## Proteome changes in human PANC-1 cells after 10 h of 500 nM PRLX-93936 [1-327 of 654]

PRLX-93936 is an experimental anticancer compound related to erastin whose mechanism this study investigates. Rather than the erastin-like mechanism usually assumed, its data point to loss of nuclear pore proteins mediated by TRIM21, an E3 ubiquitin ligase. PANC-1 pancreatic cancer cells were treated with 500 nM PRLX-93936 or DMSO vehicle for 10 hours. Whole-cell proteomes were compared by label-free data-independent mass spectrometry.

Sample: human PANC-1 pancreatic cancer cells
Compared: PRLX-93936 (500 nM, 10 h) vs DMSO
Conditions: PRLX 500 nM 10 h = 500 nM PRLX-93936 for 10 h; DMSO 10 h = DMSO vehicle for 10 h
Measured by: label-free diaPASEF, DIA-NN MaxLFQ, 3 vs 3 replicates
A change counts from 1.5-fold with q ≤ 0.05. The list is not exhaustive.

Of 7770 proteins tested, 281 were higher and 373 lower in “PRLX 500 nM 10 h” than in “DMSO 10 h”.

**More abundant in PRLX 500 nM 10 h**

| symbol | name | fold | consistent replicates |
| --- | --- | --- | --- |
| CCN1 | CCN family member 1 | 6x | 3/3 |
| LARP4B | La-related protein 4B | 5.7x | 3/3 |
| PLAU | Urokinase-type plasminogen activator | 3.6x | 3/3 |
| ETS2 | Protein C-ets-2 | 3.2x | 3/3 |
| TNFAIP3 | Tumor necrosis factor alpha-induced protein 3 | 3x | 3/3 |
| CCN2 | CCN family member 2 | 2.9x | 3/3 |
| MRPS33 | Small ribosomal subunit protein mS33 | 2.8x | 3/3 |
| LRRK1 | Leucine-rich repeat serine/threonine-protein kinase 1 | 2.5x | 3/3 |
| GNL3L | Guanine nucleotide-binding protein-like 3-like protein | 2.5x | 3/3 |
| SERPINE1 | Plasminogen activator inhibitor 1 | 2.4x | 3/3 |
| ZC3H11A | Zinc finger CCCH domain-containing protein 11A | 2.4x | 3/3 |
| LDLR | Low-density lipoprotein receptor | 2.4x | 3/3 |
| ADGRG1 | Adhesion G-protein coupled receptor G1 | 2.2x | 3/3 |
| NET1 | Neuroepithelial cell-transforming gene 1 protein | 2.2x | 3/3 |
| RBIS | Ribosomal biogenesis factor | 2.2x | 3/3 |
| CDT1 | DNA replication factor Cdt1 | 2.2x | 3/3 |
| FYTTD1 | UAP56-interacting factor | 2.2x | 3/3 |
| POLR1F | DNA-directed RNA polymerase I subunit RPA43 | 2.2x | 3/3 |
| ADM | Pro-adrenomedullin | 2.2x | 3/3 |
| GDE1 | Glycerophosphodiester phosphodiesterase 1 | 2x | 3/3 |
| TBL1X | F-box-like/WD repeat-containing protein TBL1X | 2x | 3/3 |
| CLK1 | Dual specificity protein kinase CLK1 | 2x | 3/3 |
| TNFRSF10B | Tumor necrosis factor receptor superfamily member 10B | 2x | 3/3 |
| TMX2 | Thioredoxin-related transmembrane protein 2 | 2x | 3/3 |
| THBS1 | Thrombospondin-1 | 2x | 3/3 |
| CMTM7 | CKLF-like MARVEL transmembrane domain-containing protein 7 | 2x | 3/3 |
| TFPI | Tissue factor pathway inhibitor | 2x | 3/3 |
| IL13RA1 | Interleukin-13 receptor subunit alpha-1 | 1.9x | 3/3 |
| ALDH6A1 | Methylmalonate-semialdehyde/malonate-semialdehyde dehydrogenase [acylating], mitochondrial | 1.9x | 3/3 |
| ETS1 | Protein C-ets-1 | 1.9x | 3/3 |
| SNAPC1 | snRNA-activating protein complex subunit 1 | 1.9x | 3/3 |
| TMEM68 | DGAT1/2-independent enzyme synthesizing storage lipids | 1.9x | 3/3 |
| TMEM9 | Proton-transporting V-type ATPase complex assembly regulator TMEM9 | 1.9x | 3/3 |
| CDIPT | CDP-diacylglycerol--inositol 3-phosphatidyltransferase | 1.9x | 3/3 |
| TOMM7 | Mitochondrial import receptor subunit TOM7 homolog | 1.9x | 3/3 |
| CCNL1 | Cyclin-L1 | 1.9x | 3/3 |
| CTSA | Lysosomal protective protein | 1.9x | 3/3 |
| SLC44A1 | Choline transporter-like protein 1 | 1.9x | 3/3 |
| MT-ATP8 | ATP synthase F(0) complex subunit 8 | 1.9x | 3/3 |
| CYP2S1 | Cytochrome P450 2S1 | 1.9x | 3/3 |
| TMEM109 | Voltage-gated monoatomic cation channel TMEM109 | 1.9x | 3/3 |
| GNL3 | Guanine nucleotide-binding protein-like 3 | 1.9x | 3/3 |
| CHID1 | Chitinase domain-containing protein 1 | 1.9x | 3/3 |
| URB1 | Nucleolar pre-ribosomal-associated protein 1 | 1.9x | 3/3 |
| GAL | Galanin peptides | 1.8x | 3/3 |
| CHTOP | Chromatin target of PRMT1 protein | 1.8x | 3/3 |
| GTPBP4 | GTP-binding protein 4 | 1.8x | 3/3 |
| ZNF593 | Zinc finger protein 593 | 1.8x | 3/3 |
| PWP2 | Periodic tryptophan protein 2 homolog | 1.8x | 3/3 |
| SEC61G | Protein transport protein Sec61 subunit gamma | 1.8x | 3/3 |
| CCAR1 | Cell division cycle and apoptosis regulator protein 1 | 1.8x | 3/3 |
| RAB2B | Ras-related protein Rab-2B | 1.8x | 3/3 |
| FAAH | Fatty-acid amide hydrolase 1 | 1.8x | 3/3 |
| TAFAZZIN | Tafazzin | 1.8x | 3/3 |
| PHTF2 | Protein PHTF2 | 1.8x | 3/3 |
| NOL9 | Polynucleotide 5'-hydroxyl-kinase NOL9 | 1.8x | 3/3 |
| PNO1 | RNA-binding protein PNO1 | 1.8x | 3/3 |
| PLBD1 | Phospholipase B-like 1 | 1.8x | 3/3 |
| SETD9 | SET domain-containing protein 9 | 1.8x | 3/3 |
| MTHFD1L | Monofunctional C1-tetrahydrofolate synthase, mitochondrial | 1.8x | 3/3 |
| NOL11 | Nucleolar protein 11 | 1.8x | 3/3 |
| HEATR1 | HEAT repeat-containing protein 1 | 1.8x | 3/3 |
| BYSL | Bystin | 1.8x | 3/3 |
| GM2A | Ganglioside GM2 activator | 1.8x | 3/3 |
| TRIM27 | Zinc finger protein RFP | 1.8x | 3/3 |
| TMEM106B | Transmembrane protein 106B | 1.8x | 3/3 |
| MREG | Melanoregulin | 1.8x | 3/3 |
| GNL2 | Nucleolar GTP-binding protein 2 | 1.8x | 3/3 |
| TIAM2 | Rho guanine nucleotide exchange factor TIAM2 | 1.8x | 3/3 |
| LAMC2 | Laminin subunit gamma-2 | 1.7x | 3/3 |
| CEPT1 | Choline/ethanolaminephosphotransferase 1 | 1.7x | 3/3 |
| ZMYND11 | Zinc finger MYND domain-containing protein 11 | 1.7x | 3/3 |
| SP110 | Sp110 nuclear body protein | 1.7x | 3/3 |
| PTTG1IP | Pituitary tumor-transforming gene 1 protein-interacting protein | 1.7x | 3/3 |
| NOP58 | Nucleolar protein 58 | 1.7x | 3/3 |
| ETFA | Electron transfer flavoprotein subunit alpha, mitochondrial | 1.7x | 3/3 |
| NXF1 | Nuclear RNA export factor 1 | 1.7x | 3/3 |
| ATRAID | All-trans retinoic acid-induced differentiation factor | 1.7x | 3/3 |
| UTP11 | Probable U3 small nucleolar RNA-associated protein 11 | 1.7x | 3/3 |
| DBT | Lipoamide acyltransferase component of branched-chain alpha-keto acid dehydrogenase complex, mitochondrial | 1.7x | 3/3 |
| PON2 | Serum paraoxonase/arylesterase 2 | 1.7x | 3/3 |
| TM7SF2 | Delta(14)-sterol reductase TM7SF2 | 1.7x | 3/3 |
| PTPMT1 | Phosphatidylglycerophosphatase and protein-tyrosine phosphatase 1 | 1.7x | 3/3 |
| NRP1 | Neuropilin-1 | 1.7x | 3/3 |
| MRPS27 | Small ribosomal subunit protein mS27 | 1.7x | 3/3 |
| LETMD1 | LETM1 domain-containing protein 1 | 1.7x | 3/3 |
| BUD23 | 18S rRNA (guanine-N(7))-methyltransferase | 1.7x | 3/3 |
| INTS9 | Integrator complex subunit 9 | 1.7x | 3/3 |
| AFG1L | AFG1-like ATPase | 1.7x | 3/3 |
| UTP20 | Small subunit processome component 20 homolog | 1.7x | 3/3 |
| SLX9 | Ribosome biogenesis protein SLX9 homolog | 1.7x | 3/3 |
| TGFBI | Transforming growth factor-beta-induced protein ig-h3 | 1.7x | 3/3 |
| UTP18 | U3 small nucleolar RNA-associated protein 18 homolog | 1.7x | 3/3 |
| WDR36 | WD repeat-containing protein 36 | 1.7x | 3/3 |
| WDR3 | WD repeat-containing protein 3 | 1.7x | 3/3 |
| TSR1 | Pre-rRNA-processing protein TSR1 homolog | 1.7x | 3/3 |
| DIMT1 | Dimethyladenosine transferase | 1.7x | 3/3 |
| MRPL1 | Large ribosomal subunit protein uL1m | 1.7x | 3/3 |
| CSF1 | Macrophage colony-stimulating factor 1 | 1.7x | 3/3 |
| COQ8B | Atypical kinase COQ8B, mitochondrial | 1.7x | 3/3 |
| PUM3 | Pumilio homolog 3 | 1.7x | 3/3 |
| JAM3 | Junctional adhesion molecule C | 1.7x | 3/3 |
| DHX37 | Probable ATP-dependent RNA helicase DHX37 | 1.7x | 3/3 |
| MCUB | Calcium uniporter regulatory subunit MCUb, mitochondrial | 1.7x | 3/3 |
| MIGA1 | Mitoguardin 1 | 1.6x | 3/3 |
| RRP12 | RRP12-like protein | 1.6x | 3/3 |
| ACAD10 | Acyl-CoA dehydrogenase family member 10 | 1.6x | 3/3 |
| ATP6AP1 | V-type proton ATPase subunit S1 | 1.6x | 3/3 |
| INTS11 | Integrator complex subunit 11 | 1.6x | 3/3 |
| PTDSS2 | Phosphatidylserine synthase 2 | 1.6x | 3/3 |
| D2HGDH | D-2-hydroxyglutarate dehydrogenase, mitochondrial | 1.6x | 3/3 |
| POLRMT | DNA-directed RNA polymerase, mitochondrial | 1.6x | 3/3 |
| SDHA | Succinate dehydrogenase [ubiquinone] flavoprotein subunit, mitochondrial | 1.6x | 3/3 |
| SDAD1 | Protein SDA1 homolog | 1.6x | 3/3 |
| RPN1 | Dolichyl-diphosphooligosaccharide--protein glycosyltransferase subunit 1 | 1.6x | 3/3 |
| THOC2 | THO complex subunit 2 | 1.6x | 3/3 |
| RETREG2 | Reticulophagy regulator 2 | 1.6x | 3/3 |
| DDX10 | Probable ATP-dependent RNA helicase DDX10 | 1.6x | 3/3 |
| TTYH3 | Protein tweety homolog 3 | 1.6x | 3/3 |
| CCNL2 | Cyclin-L2 | 1.6x | 3/3 |
| ARSK | Arylsulfatase K | 1.6x | 3/3 |
| ASPH | Aspartyl/asparaginyl beta-hydroxylase | 1.6x | 3/3 |
| GTF3C5 | General transcription factor 3C polypeptide 5 | 1.6x | 3/3 |
| CDCP1 | CUB domain-containing protein 1 | 1.6x | 3/3 |
| SUV39H2 | Histone-lysine N-methyltransferase SUV39H2 | 1.6x | 3/3 |
| PDCD11 | Protein RRP5 homolog | 1.6x | 3/3 |
| CPS1 | Carbamoyl-phosphate synthase [ammonia], mitochondrial | 1.6x | 3/3 |
| RNPC3 | RNA-binding region-containing protein 3 | 1.6x | 3/3 |
| GSTK1 | Glutathione S-transferase kappa 1 | 1.6x | 3/3 |
| PTGFRN | Prostaglandin F2 receptor negative regulator | 1.6x | 3/3 |
| NOL6 | Nucleolar protein 6 | 1.6x | 3/3 |
| FCF1 | rRNA-processing protein FCF1 homolog | 1.6x | 3/3 |
| TRPV2 | Transient receptor potential cation channel subfamily V member 2 | 1.6x | 3/3 |
| GFM2 | Ribosome-releasing factor 2, mitochondrial | 1.6x | 3/3 |
| SLC25A24 | Mitochondrial adenyl nucleotide antiporter SLC25A24 | 1.6x | 3/3 |
| HSD17B8 | (3R)-3-hydroxyacyl-CoA dehydrogenase | 1.6x | 3/3 |
| PNPLA6 | Patatin-like phospholipase domain-containing protein 6 | 1.6x | 3/3 |
| SIDT2 | SID1 transmembrane family member 2 | 1.6x | 3/3 |
| ADAM9 | Disintegrin and metalloproteinase domain-containing protein 9 | 1.6x | 3/3 |
| UTP4 | U3 small nucleolar RNA-associated protein 4 homolog | 1.6x | 3/3 |
| PAPOLG | Poly(A) polymerase gamma | 1.6x | 3/3 |
| CTBS | Di-N-acetylchitobiase | 1.6x | 3/3 |
| SLC5A6 | Sodium-dependent multivitamin transporter | 1.6x | 3/3 |
| TXNDC15 | Thioredoxin domain-containing protein 15 | 1.6x | 3/3 |
| GTF2IRD2 | General transcription factor II-I repeat domain-containing protein 2A | 1.6x | 3/3 |
| LAS1L | Ribosomal biogenesis protein LAS1L | 1.6x | 3/3 |
| POGLUT1 | Protein O-glucosyltransferase 1 | 1.6x | 3/3 |
| MRPS7 | Small ribosomal subunit protein uS7m | 1.6x | 3/3 |
| CEBPZ | CCAAT/enhancer-binding protein zeta | 1.6x | 3/3 |
| SYMPK | Symplekin | 1.6x | 3/3 |
| DCAKD | Dephospho-CoA kinase domain-containing protein | 1.6x | 3/3 |
| PIGT | GPI-anchor transamidase component PIGT | 1.6x | 3/3 |
| NDUFA12 | NADH dehydrogenase [ubiquinone] 1 alpha subcomplex subunit 12 | 1.6x | 3/3 |
| NOC4L | Nucleolar complex protein 4 homolog | 1.6x | 3/3 |
| ATP6V0D1 | V-type proton ATPase subunit d 1 | 1.6x | 3/3 |
| EMC6 | ER membrane protein complex subunit 6 | 1.6x | 3/3 |
| LTBP2 | Latent-transforming growth factor beta-binding protein 2 | 1.6x | 3/3 |
| URB2 | Unhealthy ribosome biogenesis protein 2 homolog | 1.6x | 3/3 |
| NOC3L | Nucleolar complex protein 3 homolog | 1.6x | 3/3 |
| NOP56 | Nucleolar protein 56 | 1.6x | 3/3 |
| MTRES1 | Mitochondrial transcription rescue factor 1 | 1.6x | 3/3 |
| NFU1 | NFU1 iron-sulfur cluster scaffold homolog, mitochondrial | 1.6x | 3/3 |
| TAF3 | Transcription initiation factor TFIID subunit 3 | 1.6x | 3/3 |

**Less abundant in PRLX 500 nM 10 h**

| gene | protein | fold | consistent replicates |
| --- | --- | --- | --- |
| EID2 | EP300-interacting inhibitor of differentiation 2 | 12x | 3/3 |
| SOCS6 | Suppressor of cytokine signaling 6 | 6.1x | 3/3 |
| MT2A | Metallothionein-2 | 6.1x | 2/2 |
| HYLS1 | Centriolar and ciliogenesis-associated protein HYLS1 | 5.1x | 3/3 |
| C4orf46 | Renal cancer differentiation gene 1 protein | 4.8x | 2/2 |
| NUP214 | Nuclear pore complex protein Nup214 | 4.4x | 3/3 |
| GLE1 | mRNA export factor GLE1 | 4.3x | 3/3 |
| CYREN | Cell cycle regulator of non-homologous end joining | 4.2x | 3/3 |
| MCL1 | Induced myeloid leukemia cell differentiation protein Mcl-1 | 4.1x | 3/3 |
| NUP88 | Nuclear pore complex protein Nup88 | 3.9x | 3/3 |
| CRIPT | Cysteine-rich PDZ-binding protein | 3.8x | 3/3 |
| FEM1A | Protein fem-1 homolog A | 3.6x | 3/3 |
| TOB2 | Protein Tob2 | 3.6x | 2/2 |
| CEBPB | CCAAT/enhancer-binding protein beta | 3.5x | 3/3 |
| RGPD5 | RANBP2-like and GRIP domain-containing protein 5/6 | 3.2x | 3/3 |
| FNIP1 | Folliculin-interacting protein 1 | 3.1x | 3/3 |
| CDCA7 | Cell division cycle-associated protein 7 | 3x | 3/3 |
| FBXO5 | F-box only protein 5 | 3x | 3/3 |
| FOSL1 | Fos-related antigen 1 | 2.9x | 3/3 |
| AMD1 | S-adenosylmethionine decarboxylase proenzyme | 2.9x | 3/3 |
| ILRUN | Protein ILRUN | 2.9x | 3/3 |
| NUP35 | Nucleoporin NUP35 | 2.9x | 3/3 |
| RLIM | E3 ubiquitin-protein ligase RLIM | 2.8x | 3/3 |
| ATL1 | Atlastin-1 | 2.8x | 3/3 |
| PDZD11 | PDZ domain-containing protein 11 | 2.8x | 3/3 |
| ZNF121 | Zinc finger protein 121 | 2.8x | 3/3 |
| TCEANC2 | Transcription elongation factor A N-terminal and central domain-containing protein 2 | 2.8x | 2/2 |
| PPP1R15B | Protein phosphatase 1 regulatory subunit 15B | 2.8x | 2/2 |
| MMADHC | Cobalamin trafficking protein CblD | 2.8x | 3/3 |
| SMPD4 | Sphingomyelin phosphodiesterase 4 | 2.8x | 3/3 |
| PLSCR1 | Phospholipid scramblase 1 | 2.7x | 3/3 |
| DERPC | Decreased expression in renal and prostate cancer protein | 2.7x | 3/3 |
| PSRC1 | Proline/serine-rich coiled-coil protein 1 | 2.6x | 3/3 |
| SERF2 | Small EDRK-rich factor 2 | 2.6x | 3/3 |
| ECHDC3 | Enoyl-CoA hydratase domain-containing protein 3, mitochondrial | 2.6x | 3/3 |
| S100PBP | S100P-binding protein | 2.5x | 3/3 |
| FOXC1 | Forkhead box protein C1 | 2.5x | 3/3 |
| CKS2 | Cyclin-dependent kinases regulatory subunit 2 | 2.5x | 3/3 |
| C14orf119 | Uncharacterized protein C14orf119 | 2.5x | 3/3 |
| KLHL26 | Kelch-like protein 26 | 2.5x | 3/3 |
| LRRC58 | Leucine-rich repeat-containing protein 58 | 2.5x | 3/3 |
| FAM43A | Protein FAM43A | 2.4x | 2/2 |
| ZBED5 | Zinc finger BED domain-containing protein 5 | 2.4x | 3/3 |
| CDC25B | M-phase inducer phosphatase 2 | 2.4x | 3/3 |
| HOXC8 | Homeobox protein Hox-C8 | 2.4x | 2/2 |
| RANBP2 | E3 SUMO-protein ligase RanBP2 | 2.4x | 3/3 |
| PAX2 | Paired box protein Pax-2 | 2.4x | 3/3 |
| GATA5 | Transcription factor GATA-5 | 2.3x | 2/2 |
| PTMS | Parathymosin | 2.3x | 3/3 |
| TRPC4AP | Short transient receptor potential channel 4-associated protein | 2.3x | 3/3 |
| EIF4EBP2 | Eukaryotic translation initiation factor 4E-binding protein 2 | 2.3x | 3/3 |
| HOXB9 | Homeobox protein Hox-B9 | 2.3x | 3/3 |
| HAUS7 | HAUS augmin-like complex subunit 7 | 2.3x | 3/3 |
| MIIP | Migration and invasion-inhibitory protein | 2.3x | 3/3 |
| AKIRIN2 | Akirin-2 | 2.3x | 3/3 |
| DAZAP2 | DAZ-associated protein 2 | 2.3x | 3/3 |
| PPP1R35 | Protein phosphatase 1 regulatory subunit 35 | 2.3x | 3/3 |
| KLHDC10 | Kelch domain-containing protein 10 | 2.3x | 3/3 |
| UBE2C | Ubiquitin-conjugating enzyme E2 C | 2.3x | 3/3 |
| MID1IP1 | Mid1-interacting protein 1 | 2.3x | 3/3 |
| GPANK1 | G patch domain and ankyrin repeat-containing protein 1 | 2.2x | 3/3 |
| GGA2 | ADP-ribosylation factor-binding protein GGA2 | 2.2x | 3/3 |
| FOXO3 | Forkhead box protein O3 | 2.2x | 3/3 |
| CDC42EP4 | Cdc42 effector protein 4 | 2.2x | 3/3 |
| HOXC13 | Homeobox protein Hox-C13 | 2.2x | 3/3 |
| MAD2L1BP | MAD2L1-binding protein | 2.2x | 3/3 |
| FOXA2 | Hepatocyte nuclear factor 3-beta | 2.2x | 3/3 |
| AAAS | Aladin | 2.2x | 3/3 |
| IFFO2 | Intermediate filament family orphan 2 | 2.2x | 3/3 |
| VASN | Vasorin | 2.2x | 3/3 |
| STK17A | Serine/threonine-protein kinase 17A | 2.1x | 3/3 |
| ID1 | DNA-binding protein inhibitor ID-1 | 2.1x | 3/3 |
| PANK3 | Pantothenate kinase 3 | 2.1x | 3/3 |
| NFATC3 | Nuclear factor of activated T-cells, cytoplasmic 3 | 2.1x | 3/3 |
| HOXB8 | Homeobox protein Hox-B8 | 2.1x | 3/3 |
| ARHGEF39 | Rho guanine nucleotide exchange factor 39 | 2.1x | 3/3 |
| FAM83D | Protein FAM83D | 2.1x | 3/3 |
| PJA2 | E3 ubiquitin-protein ligase Praja-2 | 2.1x | 3/3 |
| LYSMD1 | LysM and putative peptidoglycan-binding domain-containing protein 1 | 2.1x | 3/3 |
| TUT1 | Speckle targeted PIP5K1A-regulated poly(A) polymerase | 2.1x | 3/3 |
| ZFAND5 | AN1-type zinc finger protein 5 | 2.1x | 3/3 |
| MAPK6 | Mitogen-activated protein kinase 6 | 2.1x | 3/3 |
| LNX2 | Ligand of Numb protein X 2 | 2.1x | 3/3 |
| TNFRSF1A | Tumor necrosis factor receptor superfamily member 1A | 2.1x | 3/3 |
| TTC31 | Tetratricopeptide repeat protein 31 | 2.1x | 3/3 |
| JUNB | Transcription factor JunB | 2.1x | 3/3 |
| MAML1 | Mastermind-like protein 1 | 2.1x | 3/3 |
| FAM110A | Protein FAM110A | 2.1x | 3/3 |
| UBE2B | Ubiquitin-conjugating enzyme E2 B | 2.1x | 3/3 |
| MLF2 | Myeloid leukemia factor 2 | 2.1x | 3/3 |
| HOXC9 | Homeobox protein Hox-C9 | 2.1x | 3/3 |
| PROSER3 | Proline and serine-rich protein 3 | 2.1x | 3/3 |
| HMX3 | Homeobox protein HMX3 | 2.1x | 3/3 |
| ZNF566 | Zinc finger protein 566 | 2.1x | 3/3 |
| GTPBP2 | GTP-binding protein 2 | 2x | 3/3 |
| NUP155 | Nuclear pore complex protein Nup155 | 2x | 3/3 |
| SERPINB8 | Serpin B8 | 2x | 3/3 |
| GSKIP | GSK3B-interacting protein | 2x | 3/3 |
| FAM222B | Protein FAM222B | 2x | 3/3 |
| CLSPN | Claspin | 2x | 3/3 |
| PTMA | Prothymosin alpha | 2x | 3/3 |
| RRP36 | Ribosomal RNA processing protein 36 homolog | 2x | 3/3 |
| RNF6 | E3 ubiquitin-protein ligase RNF6 | 2x | 3/3 |
| TRIM68 | E3 ubiquitin-protein ligase TRIM68 | 2x | 3/3 |
| ZIC2 | Zinc finger protein ZIC 2 | 2x | 3/3 |
| NUP62 | Nuclear pore glycoprotein p62 | 2x | 3/3 |
| SYDE2 | Rho GTPase-activating protein SYDE2 | 2x | 3/3 |
| IRS1 | Insulin receptor substrate 1 | 2x | 3/3 |
| ZBTB33 | Transcriptional regulator Kaiso | 2x | 3/3 |
| RNF146 | E3 ubiquitin-protein ligase RNF146 | 1.9x | 3/3 |
| ZBTB9 | Zinc finger and BTB domain-containing protein 9 | 1.9x | 3/3 |
| ASPM | Abnormal spindle-like microcephaly-associated protein | 1.9x | 3/3 |
| RGPD8 | RANBP2-like and GRIP domain-containing protein 8 | 1.9x | 3/3 |
| NAA11 | N-alpha-acetyltransferase 11 | 1.9x | 2/2 |
| ASF1A | Histone chaperone ASF1A | 1.9x | 3/3 |
| ZFAND3 | AN1-type zinc finger protein 3 | 1.9x | 3/3 |
| ATP5MC2 | ATP synthase F(0) complex subunit C2, mitochondrial | 1.9x | 3/3 |
| COPRS | Coordinator of PRMT5 and differentiation stimulator | 1.9x | 3/3 |
| CCDC137 | Coiled-coil domain-containing protein 137 | 1.9x | 3/3 |
| TBC1D7 | TBC1 domain family member 7 | 1.9x | 3/3 |
| NUDT22 | Uridine diphosphate glucose pyrophosphatase NUDT22 | 1.9x | 3/3 |
| KHNYN | Protein KHNYN | 1.9x | 3/3 |
| ZNF740 | Zinc finger protein 740 | 1.9x | 3/3 |
| KIAA1143 | Uncharacterized protein KIAA1143 | 1.9x | 3/3 |
| MAPKAPK5 | MAP kinase-activated protein kinase 5 | 1.9x | 3/3 |
| ARL4C | ADP-ribosylation factor-like protein 4C | 1.9x | 3/3 |
| BTBD1 | BTB/POZ domain-containing protein 1 | 1.9x | 3/3 |
| ATF6B | Cyclic AMP-dependent transcription factor ATF-6 beta | 1.9x | 3/3 |
| EIF5A2 | Eukaryotic translation initiation factor 5A-2 | 1.9x | 3/3 |
| FAIM | Fas apoptotic inhibitory molecule 1 | 1.9x | 3/3 |
| IRF2BP2 | Interferon regulatory factor 2-binding protein 2 | 1.9x | 3/3 |
| UBE2A | Ubiquitin-conjugating enzyme E2 A | 1.9x | 3/3 |
| ZFP36 | mRNA decay activator protein ZFP36 | 1.9x | 3/3 |
| HOXB4 | Homeobox protein Hox-B4 | 1.9x | 3/3 |
| CALM1 | Calmodulin-1 | 1.8x | 3/3 |
| SHROOM1 | Protein Shroom1 | 1.8x | 3/3 |
| XIAP | E3 ubiquitin-protein ligase XIAP | 1.8x | 3/3 |
| PPIL2 | RING-type E3 ubiquitin-protein ligase PPIL2 | 1.8x | 3/3 |
| FEM1B | Protein fem-1 homolog B | 1.8x | 3/3 |
| EPM2AIP1 | EPM2A-interacting protein 1 | 1.8x | 3/3 |
| PCLAF | PCNA-associated factor | 1.8x | 3/3 |
| RCCD1 | RCC1 domain-containing protein 1 | 1.8x | 3/3 |
| NUP42 | Nucleoporin NUP42 | 1.8x | 3/3 |
| CCDC14 | Coiled-coil domain-containing protein 14 | 1.8x | 3/3 |
| PKIG | cAMP-dependent protein kinase inhibitor gamma | 1.8x | 3/3 |
| ERF | ETS domain-containing transcription factor ERF | 1.8x | 3/3 |
| ERRFI1 | ERBB receptor feedback inhibitor 1 | 1.8x | 3/3 |
| DNPH1 | 5-hydroxymethyl-dUMP N-hydrolase | 1.8x | 3/3 |
| SWI5 | DNA repair protein SWI5 homolog | 1.8x | 3/3 |
| ZBTB1 | Zinc finger and BTB domain-containing protein 1 | 1.8x | 3/3 |
| ARID3B | AT-rich interactive domain-containing protein 3B | 1.8x | 3/3 |
| ELF2 | ETS-related transcription factor Elf-2 | 1.8x | 3/3 |
| AMN1 | Protein AMN1 homolog | 1.8x | 3/3 |
| JRK | Jerky protein homolog | 1.8x | 3/3 |
| TRAFD1 | TRAF-type zinc finger domain-containing protein 1 | 1.8x | 3/3 |
| TNFAIP1 | BTB/POZ domain-containing adapter for CUL3-mediated RhoA degradation protein 2 | 1.8x | 3/3 |
| MLLT11 | Protein AF1q | 1.8x | 3/3 |
| NUDT1 | Oxidized purine nucleoside triphosphate hydrolase | 1.8x | 3/3 |
| NFIL3 | Nuclear factor interleukin-3-regulated protein | 1.8x | 3/3 |
| TGIF1 | Homeobox protein TGIF1 | 1.8x | 3/3 |
| MKNK1 | MAP kinase-interacting serine/threonine-protein kinase 1 | 1.8x | 3/3 |
| FOXC2 | Forkhead box protein C2 | 1.8x | 3/3 |
| TGFB1I1 | Transforming growth factor beta-1-induced transcript 1 protein | 1.8x | 3/3 |
| SRXN1 | Sulfiredoxin-1 | 1.8x | 3/3 |

Nuclear pore components (NUP214, GLE1, NUP88, NUP35, NUP98, RGPD5) and short-lived regulators such as MCL1, CEBPB, FOSL1 and EID2 decrease, while secreted and stress-responsive proteins including CCN1, CCN2, PLAU, SERPINE1, THBS1 and TNFRSF10B increase. At this later time the compound is likely cytotoxic, and mitochondrial proteins as a group shift slightly upward, so modest increases in mitochondrial proteins may partly reflect changed cell composition rather than specific regulation.